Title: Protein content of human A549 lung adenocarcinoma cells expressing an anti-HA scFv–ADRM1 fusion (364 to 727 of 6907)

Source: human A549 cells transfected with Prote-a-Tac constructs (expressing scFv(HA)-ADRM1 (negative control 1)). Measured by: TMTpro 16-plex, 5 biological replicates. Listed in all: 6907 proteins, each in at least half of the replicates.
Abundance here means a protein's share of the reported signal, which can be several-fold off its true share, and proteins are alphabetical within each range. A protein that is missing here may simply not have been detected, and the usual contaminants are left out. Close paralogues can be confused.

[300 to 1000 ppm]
ABCE1 (ATP-binding cassette sub-family E member 1); ACAT1 (Acetyl-CoA acetyltransferase, mitochondrial); ACIN1 (Apoptotic chromatin condensation inducer in the nucleus); ACO2 (Aconitate hydratase, mitochondrial); ACTR2 (Actin-related protein 2); ACTR3 (Actin-related protein 3); AFG3L2 (Mitochondrial inner membrane m-AAA protease component AFG3L2); AHSA1 (Activator of 90 kDa heat shock protein ATPase homolog 1); AIFM1 (Apoptosis-inducing factor 1, mitochondrial); ALDH18A1 (Delta-1-pyrroline-5-carboxylate synthase); ALDH2 (Aldehyde dehydrogenase, mitochondrial); ALDH3A2 (Aldehyde dehydrogenase family 3 member A2); ALYREF (THO complex subunit 4); ANXA11 (Annexin A11); ANXA3 (Annexin A3); ANXA7 (Annexin A7); AP2A2 (AP-2 complex subunit alpha-2); AP2B1 (AP-2 complex subunit beta); APMAP (Adipocyte plasma membrane-associated protein); ARF3 (ADP-ribosylation factor 3); ARF5 (ADP-ribosylation factor 5); ARPC2 (Actin-related protein 2/3 complex subunit 2); ATP2B1 (Plasma membrane calcium-transporting ATPase 1); ATP5F1C (ATP synthase F(1) complex subunit gamma, mitochondrial); ATP5PD (ATP synthase peripheral stalk subunit d, mitochondrial); ATP6V1A (V-type proton ATPase catalytic subunit A); ATXN2L (Ataxin-2-like protein); BASP1 (Brain acid soluble protein 1).
BAZ1B (Tyrosine-protein kinase BAZ1B); BCLAF1 (Bcl-2-associated transcription factor 1); BTF3 (Transcription factor BTF3); CACYBP (Calcyclin-binding protein); CALD1 (Caldesmon); CALU (Calumenin); CAPN1 (Calpain-1 catalytic subunit); CAPRIN1 (Caprin-1); CARS1 (Cysteine--tRNA ligase, cytoplasmic); CAVIN1 (Caveolae-associated protein 1); CBX3 (Chromobox protein homolog 3); CCAR2 (Cell cycle and apoptosis regulator protein 2); CD44 (CD44 antigen); CDC37 (Hsp90 co-chaperone Cdc37); CDK1 (Cyclin-dependent kinase 1); CHORDC1 (Cysteine and histidine-rich domain-containing protein 1); CLIP1 (CAP-Gly domain-containing linker protein 1); CLUH (Clustered mitochondria protein homolog); CNDP2 (Cytosolic non-specific dipeptidase); CNOT1 (CCR4-NOT transcription complex subunit 1); CNP (2',3'-cyclic-nucleotide 3'-phosphodiesterase); COPB1 (Coatomer subunit beta); COPB2 (Coatomer subunit beta'); COPG1 (Coatomer subunit gamma-1); CORO1C (Coronin-1C); COTL1 (Coactosin-like protein); COX4I1 (Cytochrome c oxidase subunit 4 isoform 1, mitochondrial); CS (Citrate synthase, mitochondrial).
CSNK2A1 (Casein kinase II subunit alpha); CTNND1 (Catenin delta-1); CTPS1 (CTP synthase 1); CTSD (Cathepsin D); CUL4B (Cullin-4B); DCTN1 (Dynactin subunit 1); DDX17 (Probable ATP-dependent RNA helicase DDX17); DDX18 (ATP-dependent RNA helicase DDX18); DDX19A (ATP-dependent RNA helicase DDX19A); DDX27 (Probable ATP-dependent RNA helicase DDX27); DDX42 (ATP-dependent RNA helicase DDX42); DEK (Protein DEK); DIAPH1 (Protein diaphanous homolog 1); DLD (Dihydrolipoyl dehydrogenase, mitochondrial); DLST (Dihydrolipoyllysine-residue succinyltransferase component of 2-oxoglutarate dehydrogenase complex, mitochondrial); DNAJA1 (DnaJ homolog subfamily A member 1); DNAJC7 (DnaJ homolog subfamily C member 7); DNM1 (Dynamin-1); DNMT1 (DNA (cytosine-5)-methyltransferase 1); DPP3 (Dipeptidyl peptidase 3); ECH1 (Delta(3,5)-Delta(2,4)-dienoyl-CoA isomerase, mitochondrial); ECHS1 (Enoyl-CoA hydratase, mitochondrial); ECPAS (Proteasome adapter and scaffold protein ECM29); EEA1 (Early endosome antigen 1); EEF1B2 (Elongation factor 1-beta); EHD1 (EH domain-containing protein 1); EIF2AK2 (Interferon-induced, double-stranded RNA-activated protein kinase); EIF2S1 (Eukaryotic translation initiation factor 2 subunit 1).
EIF2S3 (Eukaryotic translation initiation factor 2 subunit 3); EIF3D (Eukaryotic translation initiation factor 3 subunit D); EIF3E (Eukaryotic translation initiation factor 3 subunit E); EIF3H (Eukaryotic translation initiation factor 3 subunit H); EIF4A3 (Eukaryotic initiation factor 4A-III); EIF4G2 (Eukaryotic translation initiation factor 4 gamma 2); EPB41L1 (Band 4.1-like protein 1); EPB41L2 (Band 4.1-like protein 2); EPHX1 (Epoxide hydrolase 1); ERP29 (Endoplasmic reticulum resident protein 29); ESYT1 (Extended synaptotagmin-1); ETF1 (Eukaryotic peptide chain release factor subunit 1); ETFA (Electron transfer flavoprotein subunit alpha, mitochondrial); ETFB (Electron transfer flavoprotein subunit beta); EXOSC10 (Exosome complex component 10); FARSB (Phenylalanine--tRNA ligase beta subunit); FBL (rRNA 2'-O-methyltransferase fibrillarin); FDXR (NADPH:adrenodoxin oxidoreductase, mitochondrial); FH (Fumarate hydratase, mitochondrial); FLII (Protein flightless-1 homolog); FSCN1 (Fascin); FXR1 (RNA-binding protein FXR1); G3BP1 (Ras GTPase-activating protein-binding protein 1); GART (Trifunctional purine biosynthetic protein adenosine-3); GFPT1 (Glutamine--fructose-6-phosphate aminotransferase [isomerizing] 1); GIGYF2 (GRB10-interacting GYF protein 2); GNAS (Guanine nucleotide-binding protein G(s) subunit alpha isoforms short); GOLGA4 (Golgin subfamily A member 4).
GOT1 (Aspartate aminotransferase, cytoplasmic); GPD2 (Glycerol-3-phosphate dehydrogenase, mitochondrial); GSPT1 (Eukaryotic peptide chain release factor GTP-binding subunit ERF3A); GSS (Glutathione synthetase); GSTO1 (Glutathione S-transferase omega-1); GTPBP4 (GTP-binding protein 4); H2AC4 (Histone H2A type 1-B/E); H2BC26 (Histone H2B type 3-B); HARS1 (Histidine--tRNA ligase, cytoplasmic); HMGCS1 (Hydroxymethylglutaryl-CoA synthase, cytoplasmic); HNRNPAB (Heterogeneous nuclear ribonucleoprotein A/B); HNRNPD (Heterogeneous nuclear ribonucleoprotein D0); HNRNPDL (Heterogeneous nuclear ribonucleoprotein D-like); HNRNPF (Heterogeneous nuclear ribonucleoprotein F); HNRNPUL1 (Heterogeneous nuclear ribonucleoprotein U-like protein 1); HNRNPUL2 (Heterogeneous nuclear ribonucleoprotein U-like protein 2); HSD17B4 (Peroxisomal multifunctional enzyme type 2); HSPA2 (Heat shock-related 70 kDa protein 2); HTATSF1 (17S U2 SnRNP complex component HTATSF1); IARS2 (Isoleucine--tRNA ligase, mitochondrial); IDE (Insulin-degrading enzyme); IGF2BP3 (Insulin-like growth factor 2 mRNA-binding protein 3); ILF2 (Interleukin enhancer-binding factor 2); IMPDH2 (Inosine-5'-monophosphate dehydrogenase 2); IPO5 (Importin-5); IPO7 (Importin-7); JUP (Junction plakoglobin); KHDRBS1 (KH domain-containing, RNA-binding, signal transduction-associated protein 1).
KPNA2 (Importin subunit alpha-1); LARP1 (La-related protein 1); LETM1 (Mitochondrial proton/calcium exchanger protein); LGALS1 (Galectin-1); LMAN1 (Protein ERGIC-53); LMO7 (LIM domain only protein 7); LRRC59 (Leucine-rich repeat-containing protein 59); MACROH2A1 (Core histone macro-H2A.1); MAPRE1 (Microtubule-associated protein RP/EB family member 1); MARS1 (Methionine--tRNA ligase, cytoplasmic); MAT2A (S-adenosylmethionine synthase isoform type-2); MISP (Mitotic interactor and substrate of PLK1); MPRIP (Myosin phosphatase Rho-interacting protein); MSH2 (DNA mismatch repair protein Msh2); MTREX (Exosome RNA helicase MTR4); MYH14 (Myosin-14); NAMPT (Nicotinamide phosphoribosyltransferase); NAT10 (RNA cytidine acetyltransferase); NCAPD2 (Condensin complex subunit 1); NCKAP1 (Nck-associated protein 1); NDUFS1 (NADH-ubiquinone oxidoreductase 75 kDa subunit, mitochondrial); NLN (Neurolysin, mitochondrial); NME1 (Nucleoside diphosphate kinase A); NOLC1 (Nucleolar and coiled-body phosphoprotein 1); NOMO3 (BOS complex subunit NOMO3); NOP2 (28S rRNA (cytosine(4447)-C(5))-methyltransferase); NOP58 (Nucleolar protein 58); NSF (Vesicle-fusing ATPase).
NSFL1C (NSFL1 cofactor p47); NSUN2 (RNA cytosine C(5)-methyltransferase NSUN2); NUP205 (Nuclear pore complex protein Nup205); NUP210 (Nuclear pore membrane glycoprotein 210); NUP93 (Nuclear pore complex protein Nup93); NUP98 (Nuclear pore complex protein Nup98-Nup96); OLA1 (Obg-like ATPase 1); PAICS (Bifunctional phosphoribosylaminoimidazole carboxylase/phosphoribosylaminoimidazole succinocarboxamide synthetase); PARK7 (Parkinson disease protein 7); PARP14 (Protein mono-ADP-ribosyltransferase PARP14); PCBP2 (Poly(rC)-binding protein 2); PDHA1 (Pyruvate dehydrogenase E1 component subunit alpha, somatic form, mitochondrial); PDLIM5 (PDZ and LIM domain protein 5); PEBP1 (Phosphatidylethanolamine-binding protein 1); PFAS (Phosphoribosylformylglycinamidine synthase); PLIN3 (Perilipin-3); PNP (Purine nucleoside phosphorylase); POLR2A (DNA-directed RNA polymerase II subunit RPB1); PPA1 (Inorganic pyrophosphatase); PPM1G (Protein phosphatase 1G); PPP1R12A (Protein phosphatase 1 regulatory subunit 12A); PPP2R1A (Serine/threonine-protein phosphatase 2A 65 kDa regulatory subunit A alpha isoform); PRDX3 (Thioredoxin-dependent peroxide reductase, mitochondrial); PRDX6 (Peroxiredoxin-6); PRMT1 (Protein arginine N-methyltransferase 1); PRPF19 (Pre-mRNA-processing factor 19); PRPF40A (Pre-mRNA-processing factor 40 homolog A); PRPF6 (Pre-mRNA-processing factor 6).
PSAT1 (Phosphoserine aminotransferase); PSIP1 (PC4 and SFRS1-interacting protein); PSMA1 (Proteasome subunit alpha type-1); PSMA3 (Proteasome subunit alpha type-3); PSMA5 (Proteasome subunit alpha type-5); PSMA6 (Proteasome subunit alpha type-6); PSMA7 (Proteasome subunit alpha type-7); PSMB7 (Proteasome subunit beta type-7); PSMC2 (26S proteasome regulatory subunit 7); PSMC4 (26S proteasome regulatory subunit 6B); PSMC6 (26S proteasome regulatory subunit 10B); PSMD11 (26S proteasome non-ATPase regulatory subunit 11); PSMD12 (26S proteasome non-ATPase regulatory subunit 12); PSMD13 (26S proteasome non-ATPase regulatory subunit 13); PSMD6 (26S proteasome non-ATPase regulatory subunit 6); PSME1 (Proteasome activator complex subunit 1); PSME2 (Proteasome activator complex subunit 2); PSME3 (Proteasome activator complex subunit 3); PTBP1 (Polypyrimidine tract-binding protein 1); PUF60 (Poly(U)-binding-splicing factor PUF60); QARS1 (Glutamine--tRNA ligase); RAB11B (Ras-related protein Rab-11B); RAB5C (Ras-related protein Rab-5C); RAB7A (Ras-related protein Rab-7a); RALY (RNA-binding protein Raly); RAN (GTP-binding nuclear protein Ran); RANBP1 (Ran-specific GTPase-activating protein); RBM14 (RNA-binding protein 14).
RBM28 (RNA-binding protein 28); RCN1 (Reticulocalbin-1); RDX (Radixin); RECQL (ATP-dependent DNA helicase Q1); RIGI (Antiviral innate immune response receptor RIG-I); RNPEP (Aminopeptidase B); ROCK2 (Rho-associated protein kinase 2); RPA1 (Replication protein A 70 kDa DNA-binding subunit); RPL10 (Large ribosomal subunit protein uL16); RPL11 (Large ribosomal subunit protein uL5); RPL12 (Large ribosomal subunit protein uL11); RPL13 (Large ribosomal subunit protein eL13); RPL13A (Large ribosomal subunit protein uL13); RPL15 (Large ribosomal subunit protein eL15); RPL18 (Large ribosomal subunit protein eL18); RPL18A (Large ribosomal subunit protein eL20); RPL21 (Large ribosomal subunit protein eL21); RPL23 (Large ribosomal subunit protein uL14); RPL26 (Large ribosomal subunit protein uL24); RPL27 (Large ribosomal subunit protein eL27); RPL28 (Large ribosomal subunit protein eL28); RPL30 (Large ribosomal subunit protein eL30); RPL31 (Large ribosomal subunit protein eL31); RPL35A (Large ribosomal subunit protein eL33); RPS11 (Small ribosomal subunit protein uS17); RPS21 (Small ribosomal subunit protein eS21); RPS28 (Small ribosomal subunit protein eS28); RPS6 (Small ribosomal subunit protein eS6).
RPS6KA3 (Ribosomal protein S6 kinase alpha-3); RPS7 (Small ribosomal subunit protein eS7); RPSA (Small ribosomal subunit protein uS2); RRM1 (Ribonucleoside-diphosphate reductase large subunit); RRP12 (RRP12-like protein); RSL1D1 (Ribosomal L1 domain-containing protein 1); RTCB (RNA-splicing ligase RtcB homolog); RTN4 (Reticulon-4); RUVBL1 (RuvB-like 1); SAE1 (SUMO-activating enzyme subunit 1); SAFB (Scaffold attachment factor B1); SAMHD1 (Deoxynucleoside triphosphate triphosphohydrolase SAMHD1); SCRIB (Protein scribble homolog); SEC23IP (SEC23-interacting protein); SEC31A (Protein transport protein Sec31A); SEPTIN2 (Septin-2); SEPTIN7 (Septin-7); SERPINB1 (Leukocyte elastase inhibitor); SET (Protein SET); SFN (14-3-3 protein sigma); SHMT2 (Serine hydroxymethyltransferase, mitochondrial); SHTN1 (Shootin-1); SLC25A13 (Electrogenic aspartate/glutamate antiporter SLC25A13, mitochondrial); SLC7A5 (Large neutral amino acids transporter small subunit 1); SLK (STE20-like serine/threonine-protein kinase); SMARCA5 (SWI/SNF-related matrix-associated actin-dependent regulator of chromatin subfamily A member 5); SMARCC2 (SWI/SNF complex subunit SMARCC2); SNRPD2 (Small nuclear ribonucleoprotein Sm D2).
SOD1 (Superoxide dismutase [Cu-Zn]); SPAG9 (C-Jun-amino-terminal kinase-interacting protein 4); SQOR (Sulfide:quinone oxidoreductase, mitochondrial); SRP54 (Signal recognition particle subunit SRP54); SRP68 (Signal recognition particle subunit SRP68); SRP72 (Signal recognition particle subunit SRP72); SRRM2 (Serine/arginine repetitive matrix protein 2); SRRT (Serrate RNA effector molecule homolog); SRSF7 (Serine/arginine-rich splicing factor 7); SSBP1 (Single-stranded DNA-binding protein, mitochondrial); SSRP1 (FACT complex subunit SSRP1); ST13 (Hsc70-interacting protein); STAU1 (Double-stranded RNA-binding protein Staufen homolog 1); STOM (Stomatin); STRAP (Serine-threonine kinase receptor-associated protein); SUB1 (Activated RNA polymerase II transcriptional coactivator p15); SUCLG2 (Succinate--CoA ligase [GDP-forming] subunit beta, mitochondrial); SUPT6H (Transcription elongation factor SPT6); TAF15 (TATA-binding protein-associated factor 2N); TBCA (Tubulin-specific chaperone A); TCERG1 (Transcription elongation regulator 1); TFAM (Transcription factor A, mitochondrial); TGM2 (Protein-glutamine gamma-glutamyltransferase 2); THOC2 (THO complex subunit 2); TMED10 (Transmembrane emp24 domain-containing protein 10); TMOD3 (Tropomodulin-3); TMPO (Lamina-associated polypeptide 2, isoform alpha); TNKS1BP1 (182 kDa tankyrase-1-binding protein).
TOMM40 (Mitochondrial import receptor subunit TOM40 homolog); TOMM70 (Mitochondrial import receptor subunit TOM70); TP53BP1 (TP53-binding protein 1); TPT1 (Translationally-controlled tumor protein); TRIM25 (E3 ubiquitin/ISG15 ligase TRIM25); TRIP12 (E3 ubiquitin-protein ligase TRIP12); TUBB3 (Tubulin beta-3 chain); TXNDC5 (Thioredoxin domain-containing protein 5); TXNL1 (Thioredoxin-like protein 1); UBA2 (SUMO-activating enzyme subunit 2); UBAP2L (Ubiquitin-associated protein 2-like); UBTF (Nucleolar transcription factor 1); UGP2 (UTP--glucose-1-phosphate uridylyltransferase); UPF1 (Regulator of nonsense transcripts 1); UQCRC1 (Cytochrome b-c1 complex subunit 1, mitochondrial); UQCRC2 (Cytochrome b-c1 complex subunit 2, mitochondrial); USO1 (General vesicular transport factor p115); USP14 (Ubiquitin carboxyl-terminal hydrolase 14); USP7 (Ubiquitin carboxyl-terminal hydrolase 7); UTP20 (Small subunit processome component 20 homolog); UTRN (Utrophin); VAPA (Vesicle-associated membrane protein-associated protein A); VARS1 (Valine--tRNA ligase); VBP1 (Prefoldin subunit 3); VDAC3 (Non-selective voltage-gated ion channel VDAC3); VPS13C (Intermembrane lipid transfer protein VPS13C); VPS35 (Vacuolar protein sorting-associated protein 35); WNK1 (Serine/threonine-protein kinase WNK1).
XPO7 (Exportin-7); YARS1 (Tyrosine--tRNA ligase, cytoplasmic); YBX1 (Y-box-binding protein 1); YLPM1 (YLP motif-containing protein 1); YWHAB (14-3-3 protein beta/alpha); ZC3HAV1 (Zinc finger CCCH-type antiviral protein 1); ZNF638 (Zinc finger protein 638).

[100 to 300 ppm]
ABCF1 (ATP-binding cassette sub-family F member 1); AK2 (Adenylate kinase 2, mitochondrial); ASNS (Asparagine synthetase [glutamine-hydrolyzing]); ATRX (Transcriptional regulator ATRX); CAPN2 (Calpain-2 catalytic subunit); DOCK5 (Dedicator of cytokinesis protein 5); GEMIN5 (Gem-associated protein 5); GLRX3 (Glutaredoxin-3); MTDH (Protein LYRIC); NHERF1 (Na(+)/H(+) exchange regulatory cofactor NHE-RF1); PRDX5 (Peroxiredoxin-5, mitochondrial); PSMA2 (Proteasome subunit alpha type-2); RBM25 (RNA-binding protein 25); RPL36 (Large ribosomal subunit protein eL36); RPL8 (Large ribosomal subunit protein uL2); RPS14 (Small ribosomal subunit protein uS11); RPS24 (Small ribosomal subunit protein eS24); RPS5 (Small ribosomal subunit protein uS7); SART1 (U4/U6.U5 tri-snRNP-associated protein 1); SNRNP70 (U1 small nuclear ribonucleoprotein 70 kDa); TPM4 (Tropomyosin alpha-4 chain).